Title: Lipid species in WM3000 human melanoma xenograft tumors from mice on a control diet

WM3000 is an NRAS-mutant human melanoma cell line. It was grown as subcutaneous xenografts in immunocompromised mice fed a standard control diet. Tumors were snap-frozen, homogenized in ethanol–phosphate buffer and profiled with a targeted flow-injection MS/MS lipid panel that reports glycerophospholipids, sphingolipids and glycerolipids by sum composition.

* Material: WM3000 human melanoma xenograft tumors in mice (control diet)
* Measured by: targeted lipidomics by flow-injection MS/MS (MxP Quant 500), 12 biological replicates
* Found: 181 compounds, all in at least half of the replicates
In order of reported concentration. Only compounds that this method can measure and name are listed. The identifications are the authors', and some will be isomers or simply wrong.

compound,seen_in
PC 34:1,12/12
PC 32:1,12/12
PC 36:2,12/12
PC 36:4,12/12
PC 32:0,12/12
PC 34:2,12/12
PC 36:1,12/12
SM 18:1;O2/16:0,12/12
PC 38:5,12/12
PC 36:3,12/12
PC 38:4,12/12
PC 30:0,12/12
PC O-34:1,12/12
PC 38:6,12/12
LPC 16:0,12/12
PC O-36:4,12/12
PC 38:3,12/12
LPC 18:0,12/12
PC 32:2,12/12
PC 40:6,12/12
SM 18:1;O2/18:0,12/12
PC O-32:1,12/12
PC O-38:5,12/12
DG 18:1_18:2,12/12
PC 34:3,12/12
SM 18:1;O2/16:1,12/12
PC O-36:1,12/12
PC 40:5,12/12
SM 18:1;O2/24:1,12/12
SM 18:1;O2/18:1,12/12
LPC 18:1,12/12
PC O-34:2,12/12
PC 36:5,12/12
PC O-36:2,12/12
PC O-38:4,12/12
PC O-36:5,12/12
DG 16:0_18:1,12/12
PC O-34:0,12/12
TG 18:1_36:2,12/12
PC O-36:3,12/12
PC O-38:6,12/12
PC 34:4,12/12
HexCer 18:1;O2/24:1,12/12
SM 18:1;O2/24:0,12/12
TG 18:1_34:1,12/12
PC 40:4,12/12
PC O-30:0,12/12
PC O-40:1,12/12
DG 17:0_18:1,12/12
DG 16:0_18:2,12/12
HexCer 18:1;O2/16:0,12/12
DG 18:1_18:1,12/12
PC O-38:3,12/12
PC O-38:2,12/12
PC O-36:0,12/12
PC 28:1,12/12
PC 38:0,12/12
PC O-40:6,12/12
TG 16:0_36:2,12/12
Cer 18:1;O2/24:1,12/12
PC O-40:5,12/12
PC O-32:2,12/12
PC 42:6,12/12
LPC 20:4,12/12
TG 18:1_36:3,12/12
LPC 18:2,12/12
PC 32:3,12/12
TG 18:1_34:2,12/12
PC O-38:0,12/12
Hex2Cer 18:1;O2/16:0,12/12
TG 16:0_32:1,12/12
TG 16:0_34:1,12/12
PC 40:3,12/12
PC O-38:1,12/12
SM 18:1;O2/14:1;O,12/12
PC O-42:2,12/12
PC O-40:4,12/12
PC O-42:3,12/12
PC 42:5,12/12
TG 16:1_32:1,12/12
TG 18:1_32:1,12/12
PC O-42:1,12/12
Cer 18:1;O2/16:0,12/12
TG 18:1_32:0,12/12
TG 16:1_32:0,12/12
LPC 16:1,12/12
TG 16:1_34:1,12/12
Hex2Cer 18:1;O2/24:1,12/12
HexCer 18:1;O2/22:0,12/12
PC O-34:3,12/12
TG 18:2_34:1,12/12
Cer 18:2;O2/18:0,12/12
LPC 28:0,12/12
PC 36:6,12/12
Cer 18:2;O2/24:1,12/12
SM 18:1;O2/16:1;O,12/12
HexCer 18:1;O2/24:0,12/12
TG 18:1_30:0,12/12
LPC 17:0,12/12
Cer 18:1;O2/18:0,12/12
TG 16:0_33:1,12/12
PC 42:4,12/12
PC 40:2,12/12
TG 16:1_34:2,12/12
TG 14:0_34:1,12/12
HexCer 18:2;O2/22:0,12/12
HexCer 18:1;O2/18:0,12/12
Cer 18:2;O2/16:0,12/12
PC O-40:3,12/12
TG 16:1_30:1,12/12
TG 18:0_30:0,12/12
TG 16:1_36:2,12/12
TG 18:1_30:1,12/12
TG 16:0_32:2,12/12
TG 18:0_32:1,12/12
HexCer 18:1;O2/23:0,12/12
TG 18:1_33:1,12/12
TG 16:1_28:0,12/12
TG 16:1_34:0,12/12
TG 18:1_32:2,12/12
TG 16:1_36:1,12/12
Cer 18:1;O2/24:0,12/12
TG 16:1_32:2,12/12
Hex2Cer 18:1;O2/18:0,12/12
TG 16:0_28:1,12/12
PC O-44:3,12/12
TG 17:0_34:1,12/12
TG 14:0_34:2,12/12
Cer 18:2;O2/24:0,12/12
SM 18:1;O2/22:2;O,12/12
Hex3Cer 18:1;O2/16:0,12/12
TG 17:0_32:1,12/12
TG 14:0_36:2,12/12
PC O-40:2,12/12
TG 14:0_36:1,12/12
TG 22:5_32:0,12/12
HexCer 18:1;O2/20:0,12/12
TG 18:1_34:3,12/12
Hex2Cer 18:1;O2/24:0,12/12
LPC 28:1,12/12
PC 42:2,12/12
TG 16:1_36:3,12/12
TG 14:0_32:2,12/12
Cer 18:0;O2/24:1,12/12
PC O-44:5,12/12
Hex2Cer 18:1;O2/22:0,12/12
Cer 18:2;O2/22:0,12/12
Hex3Cer 18:1;O2/24:1,12/12
Cer 18:1;O2/14:0,12/12
PC O-30:2,12/12
Cer 18:1;O2/22:0,12/12
TG 20:5_34:1,12/12
LPC 26:0,12/12
SM 18:1;O2/22:1;O,12/12
TG 22:6_34:1,12/12
TG 18:1_38:5,12/12
TG 20:4_34:1,12/12
TG 17:0_34:2,12/12
TG 16:1_34:3,12/12
Cer 18:2;O2/20:0,12/12
Hex2Cer 18:1;O2/14:0,12/12
HexCer 18:2;O2/18:0,12/12
TG 17:2_36:2,12/12
PC 42:1,12/12
SM 18:1;O2/24:1;O,12/12
TG 17:0_36:3,12/12
SM 18:1;O2/26:1,12/12
Cer 18:1;O2/23:0,12/12
TG 18:1_38:6,12/12
Cer 18:1;O2/20:0,12/12
Hex2Cer 18:1;O2/20:0,12/12
Cer 18:1;O2/18:1,12/12
Hex3Cer 18:1;O2/18:0,12/12
Hex3Cer 18:1;O2/26:1,12/12
Cer 18:0;O2/18:0,12/12
HexCer 18:1;O2/18:1,12/12
HexCer 18:2;O2/16:0,12/12
TG 18:3_38:6,11/12
Hex3Cer 18:1;O2/22:0,12/12
HexCer 18:2;O2/20:0,12/12
SM 18:1;O2/26:0,12/12

Phosphatidylcholines fill most of the leading positions, with PC 34:1 first. SM 18:1;O2/16:0 is the most prominent sphingolipid. The xenograft contains mouse stroma and blood as well as human tumor cells, and lipid measurements cannot tell the two apart.